## acs, acetyl-coenzyme A synthetase in Salmonella enterica

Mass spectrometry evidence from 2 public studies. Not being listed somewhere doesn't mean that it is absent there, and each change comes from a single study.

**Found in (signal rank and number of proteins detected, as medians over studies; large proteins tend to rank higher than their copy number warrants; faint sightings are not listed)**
  cultured cells; #290 of 1600 (2 studies, 260 to 330)

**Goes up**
  1 mM indole vs mock [Salmonella enterica serovar Typhimurium SL1344 cultures grown in LB 0.3 M NaCl for 4 h]: 1.4× (n=4)
  1 mM 3-methylindole vs mock [Salmonella enterica serovar Typhimurium SL1344 cultures grown in LB 0.3 M NaCl for 4 h]: 1.5× (n=4)
  1 mM 6-methylindole vs mock [Salmonella enterica serovar Typhimurium SL1344 cultures grown in LB 0.3 M NaCl for 4 h]: 1.6× (n=4)
  0.25 mM 7-methylindole vs mock [Salmonella enterica serovar Typhimurium SL1344 cultures grown in LB 0.3 M NaCl for 4 h]: 1.3× (n=4)
  1 mM 7-methylindole vs mock [Salmonella enterica serovar Typhimurium SL1344 cultures grown in LB 0.3 M NaCl for 4 h]: 1.9× (n=4)